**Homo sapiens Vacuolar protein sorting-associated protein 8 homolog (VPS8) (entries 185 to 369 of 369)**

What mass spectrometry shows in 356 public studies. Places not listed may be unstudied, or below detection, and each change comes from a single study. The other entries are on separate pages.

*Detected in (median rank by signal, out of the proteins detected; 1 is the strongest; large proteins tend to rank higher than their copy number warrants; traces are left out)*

EOL-1 cells: no. 3700 of 5900 (1 study)
pancreatic islets: no. 4100 of 6900 (1 study)
SW480 cells: no. 4300 of 7900 (5 studies, 3800 to 4800)
iPSC-derived endothelial cells: no. 4000 of 6700 (1 study)
DU145 cells: no. 3800 of 6000 (1 study)
cultured adipocytes: no. 3800 of 6000 (1 study)
colon organoids: no. 3600 of 5400 (2 studies, 2100 to 5200)
articular chondrocytes: no. 4200 of 7200 (1 study)
KCNR cells: no. 4600 of 8700 (1 study)
embryoid bodies: no. 4200 of 7200 (1 study)
HCT116 cells: no. 4400 of 7800 (5 studies, 3600 to 5600)
pericytes (Homo sapiens with Human immunodeficiency virus 1 with Severe acute respiratory syndrome coronavirus 2): no. 4000 of 6500 (1 study)
cancer cell lines: no. 4000 of 6600 (1 study)
vertebra bone marrow: no. 3700 of 5400 (1 study)
HPAC cells: no. 3900 of 6100 (1 study)
pancreatic cancer cells: no. 3900 of 6300 (1 study)
SK-MEL-28 cells: no. 5200 of 11000 (1 study)
cerebral cortex: no. 3700 of 5600 (3 studies, 3700 to 3900)
Merkel cell carcinoma xenograft tumor (Homo sapiens with Mus musculus): no. 5100 of 11000 (1 study)
bone marrow mesenchymal stem cells: no. 4200 of 7100 (1 study)
K562 cells: no. 4300 of 7300 (11 studies, middle half 2900 to 4400)
pancreas: no. 4000 of 6300 (2 studies, 3900 to 4000)
glioblastoma cells: no. 4200 of 7200 (3 studies, 3300 to 5000)
iPSC-derived cardiomyocytes: no. 4700 of 8800 (2 studies, 3900 to 5500)
kidney tubulointerstitium: no. 4100 of 6800 (1 study)
A2780 cells: no. 4300 of 7300 (1 study)
RKO cells: no. 4400 of 7400 (1 study)
pericytes (Homo sapiens with Severe acute respiratory syndrome coronavirus 2): no. 4100 of 6500 (1 study)
SUM159PT cells: no. 4100 of 6400 (3 studies, 2700 to 4900)
LP-1 cells: no. 4600 of 8100 (1 study)
esophagus: no. 3900 of 6000 (1 study)
PSN1 cells: no. 4800 of 8900 (1 study)
SET-2 cells: no. 3900 of 5900 (1 study)
JeKo-1 cells: no. 3800 of 5500 (1 study)
pelvis bone marrow: no. 3800 of 5500 (1 study)
giant cell tumor of bone cells: no. 4300 of 7000 (1 study)
KG-1 cells: no. 4000 of 6000 (1 study)
osteosarcoma cells: no. 4300 of 7100 (1 study)
neural progenitor cells: no. 4400 of 7300 (3 studies, 3800 to 4600)
HAP1 cells: no. 4400 of 7200 (3 studies, 3300 to 6500)
HEK293T cells: no. 4700 of 8100 (7 studies, 1900 to 6600)
SW1463 cells: no. 4800 of 8600 (1 study)
MIA PaCa-2 cells: no. 4300 of 6900 (4 studies, 3400 to 5800)
umbilical vein endothelial cells: no. 4200 of 6500 (1 study)
GAMG cells: no. 4200 of 6600 (1 study)
induced pluripotent stem cells: no. 4600 of 7800 (7 studies, 3400 to 5400)
U1 cells (Homo sapiens with Human immunodeficiency virus 1): no. 4200 of 6400 (1 study)
HEK293 cells: no. 4400 of 7100 (12 studies, middle half 4000 to 4900)
hippocampal graft (Homo sapiens with Mus musculus): no. 4600 of 7600 (1 study)
SK-N-BE(2) cells: no. 4600 of 7600 (1 study)
LS180 cells: no. 5500 of 11000 (1 study)
NB4 cells: no. 4100 of 6000 (1 study)
T-ALL cells: no. 4600 of 7500 (1 study)
BE(2)-C cells: no. 4600 of 7400 (1 study)
cultured cancer cells: no. 4900 of 8300 (1 study)
leukemic stem/progenitor cells: no. 4700 of 7800 (1 study)
Mono-Mac-6 cells: no. 4200 of 6000 (1 study)
liver: no. 4700 of 7500 (2 studies, 4500 to 4800)
myocardium: no. 4200 of 6000 (1 study)
kidney: no. 4300 of 6400 (1 study)
22Rv1 cells: no. 4500 of 7000 (2 studies, 4400 to 4700)
A549 cells (Homo sapiens with Simian adenovirus Y25 with Severe acute respiratory syndrome coronavirus 2): no. 4300 of 6400 (1 study)
LS1034 cells: no. 4800 of 7900 (1 study)
Huh7 cells: no. 5500 of 10000 (2 studies, 5500 to 5600)
cholangiocytes: no. 4700 of 7500 (1 study)
A375 cells: no. 5100 of 8600 (2 studies, 5000 to 5100)
Ramos cells: no. 4500 of 6700 (2 studies, 4400 to 4600)
LNCaP cells: no. 4400 of 6300 (3 studies, 2300 to 4400)
head and neck squamous cell carcinoma tumor: no. 5300 of 9200 (1 study)
DAOY cells: no. 4600 of 7000 (1 study)
QBI-293 cells: no. 4600 of 7000 (1 study)
prostate cancer organoids: no. 4600 of 7100 (1 study)
patient-derived tumoroids: no. 4500 of 6600 (1 study)
cervical squamous cell carcinoma cells: no. 4400 of 6300 (1 study)
HT-29 cells: no. 5400 of 9400 (2 studies, 5300 to 5400)
colorectal cancer organoids: no. 4400 of 6400 (1 study)
OPM-2 cells: no. 5000 of 8100 (1 study)
skin tumor: no. 4500 of 6500 (1 study)
HepG2 cells: no. 5100 of 8300 (4 studies, 4500 to 5600)
MCF10A cells: no. 4800 of 7200 (3 studies, 3000 to 5900)
Flp-In T-REx 293 cells: no. 5100 of 8300 (1 study)
MV4-11 cells: no. 5100 of 8100 (2 studies, 4600 to 5500)
U2OS cells: no. 5000 of 7700 (4 studies, 4100 to 6100)
valve interstitial cells: no. 4900 of 7600 (1 study)
WM239A cells: no. 4800 of 7200 (1 study)
HaCaT cells: no. 5400 of 9000 (2 studies, 4800 to 6000)
breast: no. 4900 of 7300 (1 study)
A549 cells: no. 5200 of 8100 (8 studies, middle half 4800 to 5500)
U-87 MG cells: no. 5200 of 7900 (2 studies, 4600 to 5700)
DLD-1 cells: no. 5300 of 8100 (2 studies, 4400 to 6200)
A-498 cells: no. 5000 of 7400 (1 study)
MAST109 cells: no. 5500 of 8700 (1 study)
Mast97 cells: no. 5700 of 8700 (1 study)
prostate cancer cells: no. 6000 of 9600 (1 study)

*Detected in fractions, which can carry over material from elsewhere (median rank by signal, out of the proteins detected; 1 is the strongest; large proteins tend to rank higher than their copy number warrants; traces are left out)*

angular gyrus, sarkosyl-insoluble fraction: no. 1100 of 7500 (1 study)
LNCaP cells, extracellular vesicles: no. 890 of 3800 (1 study)
spinal cord, synaptoneurosomes: no. 1300 of 5500 (1 study)
metastatic melanoma tissue, extracellular vesicles: no. 1400 of 6000 (1 study)
fibroblasts, organelles (Homo sapiens with Murine respirovirus): no. 1700 of 6700 (1 study)
fibroblasts, organelles: no. 1900 of 6700 (1 study)

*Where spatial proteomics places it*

cytosol, including cytoskeleton (UniProt gives early endosome): HCC827 cells, NCI-H322 cells, U251 cells
cytosol (UniProt gives early endosome): NCI-H2009 cells

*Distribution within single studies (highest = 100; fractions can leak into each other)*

T47D cells 100, HCC38 cells 63, MCF7 cells 61, HCC1419 cells 61, down to SUM149PT cells 37
foreskin fibroblasts 100, embryoid bodies 56, induced pluripotent stem cells 46
G-361 cells 100, SH-4 cells 67, SK-MEL-1 cells 63, SK-MEL-3 cells 58, down to RPMI-7951 cells 31
COR-L24 cells 100, TT cells 67, KYSE-270 cells 19, SU.86.86 cells 7
PANC-1 cells 100, Panc 10.05 cells 50, SW1990 cells 45, MIA PaCa-2 cells 40, down to AsPC-1 cells 13

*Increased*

cultured human cancer cells carrying mutant p53 R273H | p53 and p62 double knockdown vs control shRNA | 2-fold (n=2)
human neural stem cells differentiated in culture for 14 days vs human neural stem cells in culture | 14 days of differentiation (PBS) vs undifferentiated | 1.8-fold (n=3)
embryoid bodies differentiated from human H9 embryonic stem cells vs human H9 embryonic stem cells | embryoid body differentiation vs undifferentiated stem cells | 1.3-fold (n=3)
embryoid bodies differentiated from human HS980 embryonic stem cells vs human HS980 embryonic stem cells | embryoid body differentiation vs undifferentiated stem cells | 1.4-fold (n=3)
human HCC827 lung adenocarcinoma cells | gefitinib-resistant HCC827/GR vs parental HCC827 | 1.7-fold (n=3)
CD34-positive hematopoietic stem cells from mobilized peripheral blood of healthy donors, expanded in vitro | 14 days on 2D polystyrene vs day 0 | 1.8-fold (n=4)
CD34-positive hematopoietic stem cells from mobilized peripheral blood of healthy donors, expanded in vitro | 14 days on 3D PDMS scaffolds vs day 0 | 1.8-fold (n=4)
human hTERT RPE-1 retinal pigment epithelial cells | ionizing radiation-induced senescence vs proliferating cells | 1.6-fold (n=4)
human hiPSC-derived Ngn2-induced neurons vs human hiPSCs | Ngn2-induced neurons (18 days) vs hiPSCs | 8.7-fold (n=2)
H9 human embryonic stem cells differentiating into induced neurons by NGN2 induction | day 4 vs day 0 of neuronal differentiation | 1.4-fold (n=2)
H9 human embryonic stem cells differentiating into induced neurons by NGN2 induction | day 6 vs day 0 of neuronal differentiation | 1.6-fold (n=2)
H9 human embryonic stem cells differentiating into induced neurons by NGN2 induction | day 8 vs day 0 of neuronal differentiation | 2.1-fold (n=2)
H9 human embryonic stem cells differentiating into induced neurons by NGN2 induction | day 10 vs day 0 of neuronal differentiation | 2.2-fold (n=2)
H9 human embryonic stem cells differentiating into induced neurons by NGN2 induction | day 12 vs day 0 of neuronal differentiation | 2.1-fold (n=2)
human iPSC-derived cells carrying doxycycline-inducible NGN2, cultured feeder-free | day 7 of neuronal induction vs undifferentiated iPSCs | 2.4-fold (n=3)
human iPSC-derived cells carrying doxycycline-inducible NGN2, cultured feeder-free | day 14 of neuronal induction vs undifferentiated iPSCs | 2.9-fold (n=3)
human induced pluripotent stem cells differentiated into keratinocytes in culture | day 17 of differentiation vs day 0 | 1.5-fold (n=5)
human KOLF2.1J iPSCs differentiated into neurons in culture | day 7 of neuronal differentiation vs undifferentiated iPSCs | 2.4-fold (n=5)
human KOLF2.1J iPSCs differentiated into neurons in culture | day 10 of neuronal differentiation vs undifferentiated iPSCs | 2.4-fold (n=5)
human KOLF2.1J iPSCs differentiated into neurons in culture | day 14 of neuronal differentiation vs undifferentiated iPSCs | 2.9-fold (n=5)
human KOLF2.1J iPSCs differentiated into neurons in culture | day 21 of neuronal differentiation vs undifferentiated iPSCs | 2.5-fold (n=5)
human KOLF2.1J iPSCs differentiated into neurons in culture | day 28 of neuronal differentiation vs undifferentiated iPSCs | 2.5-fold (n=5)
human LUHMES cells differentiated towards neurons in culture | day 15 of differentiation vs day 0, wild type | 2-fold (n=3)
human MCF10A cells | TGF-β1 (10 days) vs untreated | 1.3-fold (n=2)
human MDA-MB-231 breast cancer cells | palbociclib (7 days) vs DMSO, in serum-containing medium | 1.4-fold (n=2)
human MDA-MB-231 breast cancer cells | palbociclib (7 days) vs DMSO, serum-free medium for the last 24 h | 1.3-fold (n=3)
human MIA PaCa-2 pancreatic cancer cells | hydroxychloroquine vs water control | quantified only in HCQ (n=3)
human PC3 prostate cancer cells vs human RWPE-1 benign prostate epithelial cells | PC3 prostate cancer cells vs benign RWPE-1 cells, both in MEM | 2.1-fold (n=3)
human ReNcell neural stem cells differentiated into neurons | day 8 vs day 0 of neuronal induction, 2D culture | 1.5-fold (n=2)
human ReNcell neural stem cells differentiated into neurons | day 18 vs day 0 of neuronal induction, 2D culture | 1.8-fold (n=2)
human ReNcell neural stem cells differentiated into neurons | day 8 vs day 0 of neuronal induction, 3D culture | 1.5-fold (n=2)
human ReNcell neural stem cells differentiated into neurons | day 18 vs day 0 of neuronal induction, 3D culture | 1.7-fold (n=2)
human SH-SY5Y neuroblastoma cells | differentiated vs undifferentiated, wild type | 1.7-fold (n=3)
human SH-SY5Y neuroblastoma cells | retinoic acid then retinoic acid plus TPA in 3% FBS for 6 days vs undifferentiated | 1.7-fold (n=3)
human SH-SY5Y neuroblastoma cells | differentiation for 10 days vs undifferentiated, wild type | 1.9-fold (n=3)
human pluripotent stem cells differentiating into cerebral organoids | 8 days vs 0 min of differentiation | 1.7-fold (n=4)
PMA-differentiated human THP-1 macrophages vs human THP-1 cells | PMA-differentiated M0 macrophages vs undifferentiated THP-1 monocytes | 1.7-fold (n=3)

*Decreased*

primary B cells isolated from human peripheral blood and cultured | EBV infection (2 days) vs uninfected | 1.7-fold (n=3)
primary B cells isolated from human peripheral blood and cultured | EBV infection (4 days) vs uninfected | 2.2-fold (n=3)
primary B cells isolated from human peripheral blood and cultured | EBV infection (7 days) vs uninfected | 2-fold (n=3)
primary B cells isolated from human peripheral blood and cultured | EBV infection (14 days) vs uninfected | 1.8-fold (n=3)
primary B cells isolated from human peripheral blood and cultured | EBV infection (28 days) vs uninfected | 1.9-fold (n=3)
human HEK293T cells | MLN4924 (2 µM, 24 h) vs DMSO | 1.6-fold (n=3)
proliferative early-passage human IMR90 lung fibroblasts | DMAG-17 (3 days) vs untreated | 1.8-fold (n=3)
human induced pluripotent stem cells 201B7 vs human dermal fibroblasts HDF1388 in culture | iPSC 201B7 vs parental dermal fibroblasts | 1.6-fold (n=3)
human Ff-I01 iPSCs differentiated into hepatocyte-like cells in 2D culture | day 4 of differentiation vs day 0 iPSCs | 1.4-fold (n=2)
human Ff-I01 iPSCs differentiated into hepatocyte-like cells in 2D culture | day 7 of differentiation vs day 0 iPSCs | 2-fold (n=3)
human Ff-I01 iPSCs differentiated into hepatocyte-like cells in 2D culture | day 9 of differentiation vs day 0 iPSCs | 1.4-fold (n=3)
human Ff-I01 iPSCs differentiated into hepatocyte-like cells in 2D culture | day 11 of differentiation vs day 0 iPSCs | 1.7-fold (n=3); this study has 2 more such comparisons
human K029A melanoma cells | chronic BRAF-inhibitor resistant vs parental, both DMSO-treated | 3.2-fold (n=3)
human PC-3 prostate cancer cells | long-term zinc treatment vs untreated | 1.9-fold (n=3)
human SK-N-BE2 neuroblastoma cells expressing Cas9 | MPP8 knockout vs non-targeting control | quantified only in NTC control (n=3)
human THP-1 cells | Semliki Forest virus infection vs mock | 3.1-fold (n=4)

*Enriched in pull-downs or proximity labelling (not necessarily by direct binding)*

streptavidin pull-downs from human A2780 ovarian cancer cells expressing mycBirA* | mycBirA*-Rab11a vs mycBirA* alone | quantified only in Rab11a (n=4)
streptavidin pull-downs from human A2780 ovarian cancer cells expressing mycBirA* | mycBirA*-Rab25 vs mycBirA* alone | quantified only in Rab25 (n=4)
streptavidin pull-downs of BN2-labeled proteins from human cells with doxycycline-inducible APEX2-ILK | APEX2-ILK induced vs not induced | 2-fold (n=3)
streptavidin pull-downs of APEX2-biotinylated proteins from human HEK293 Flp-In cells | DOR-APEX2 pull-down vs cytoplasmic GFP-APEX2 pull-down, both with non-targeting siRNA | 5.1-fold (n=3)
streptavidin pull-downs of biotinylated proteins from human HEK293 DPP9 knockout Flp-In T-REx cells | HA-miniTurboID-DPP9 S730A pull-down vs cells without bait, both with thapsigargin | quantified only in mTB-DPP9 S730A bait (n=2)
streptavidin pull-downs of biotinylated proteins from human Flp-In T-REx 293 cells expressing TurboID fusions | TurboID-TMEM192 vs cytosolic TurboID-NES, both after starvation and replenishment | 33-fold (n=3)
streptavidin pull-downs from human HEK293T cells | miniTurbo-CSNK1G1 (30 min biotin) vs miniTurbo-V5 alone (60 min biotin) | quantified only in CK1γ1 bait (n=3)
streptavidin pull-downs of APEX2-biotinylated proteins from human HEK293T cells | endosome APEX2 (2xFYVE) vs cytosolic APEX2 (NES) | 5.1-fold (n=3)
streptavidin pull-downs of APEX2-biotinylated proteins from human HEK293T cells | late endosome/lysosome APEX2 (LAMTOR1) vs cytosolic APEX2 (NES) | 2.2-fold (n=3)
streptavidin pull-downs of APEX2-labelled proteins from human HEK293T cells expressing APEX2 fusion constructs | wild-type ZFP36L1-APEX2 pull-down vs GFP-APEX2 control | 3.5-fold (n=3)
streptavidin pull-downs of biotinylated proteins from human Jurkat T cells | Kv1.3-TurboID fusion pull-down vs non-TurboID control pull-down | quantified only in Kv1.3-TurboID (n=3)
streptavidin pull-downs of biotinylated proteins from human MRC-5/hTERT lung fibroblasts expressing TurboID fusions | IFNAR1-TurboID vs Lyn11-GFP-TurboID, both with IFN-α2 for 20 min | quantified only in IFNAR1 20 min (n=3)
streptavidin pull-downs of biotinylated proteins from human MRC-5/hTERT lung fibroblasts expressing TurboID fusions | IFNAR1-TurboID vs Lyn11-GFP-TurboID, both with IFN-α2 for 60 min | quantified only in IFNAR1 60 min (n=3)
anti-Flag pull-downs from human SW620 colorectal cancer cells | SLAP-Flag pull-down vs control pull-down | 3.3-fold (n=3)

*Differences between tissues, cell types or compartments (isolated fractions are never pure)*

Homo sapiens A549 cells | late vs early endosomes, infected without amphotericin B | 1.8-fold lower (n=3)
Homo sapiens CD4+ T cells | nucleus vs cytosol, resting cells | 4.2-fold lower (n=3)
Homo sapiens CD4+ T cells | membrane/organelle fraction vs cytosol, resting cells | 2.8-fold lower (n=3)
Homo sapiens | fibroblasts vs iPSCs | 1.9-fold higher (n=3)
Homo sapiens | foreskin fibroblasts vs H9 embryonic stem cells | 1.5-fold higher (n=3)
Homo sapiens | foreskin fibroblasts vs HS980 embryonic stem cells | 1.7-fold higher (n=3)
Homo sapiens | HUVECs vs iPSCs | 2.2-fold higher (n=3)

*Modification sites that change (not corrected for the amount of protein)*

S1338 phosphorylation (Q8N3P4): human OVCAR5 ovarian cancer cells | cisplatin for 24 h vs untreated, V5-CT45 cells | 3.3-fold lower (n=4)
S26 phosphorylation (Q8N3P4): human HaCaT cells | 10% serum (10 min) vs untreated | 1.9-fold higher (n=4)
S26 phosphorylation (Q8N3P4): human pluripotent stem cells differentiating into cerebral organoids | 4 days vs 0 min of differentiation | 1.5-fold lower (n=4)
S26 phosphorylation (Q8N3P4): human pluripotent stem cells differentiating into cerebral organoids | 8 days vs 0 min of differentiation | 1.5-fold lower (n=4)